**Arabidopsis thaliana RABG3B – Ras-related protein RABG3b**

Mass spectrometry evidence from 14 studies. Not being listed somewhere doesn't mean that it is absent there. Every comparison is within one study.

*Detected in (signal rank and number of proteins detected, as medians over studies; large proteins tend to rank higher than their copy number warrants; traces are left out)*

shoot: no. 720 of 6000 (3 studies, 610 to 4300)
seedling (Arabidopsis thaliana with Actinacidiphila bryophytorum): no. 880 of 2400 (1 study)
seedling (Arabidopsis thaliana with Actinacidiphila cocklensis): no. 900 of 2400 (1 study)
seedling: no. 1700 of 5000 (5 studies, 1100 to 2900)
leaf epidermis (Arabidopsis thaliana with Fusarium graminearum): no. 1600 of 3600 (1 study)
leaf epidermis: no. 2300 of 3700 (1 study)
root: no. 3700 of 5700 (4 studies, 2700 to 4500)
whole plant: no. 4400 of 7500 (2 studies, 1700 to 7200)

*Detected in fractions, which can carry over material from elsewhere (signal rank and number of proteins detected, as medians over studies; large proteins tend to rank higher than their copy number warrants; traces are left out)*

root, plasma membrane: no. 600 of 4800 (1 study)

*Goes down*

ciaf1-1 mutant vs wild type Col-0 [leaves of mature rosette of Arabidopsis thaliana]: 1.5x (n=2)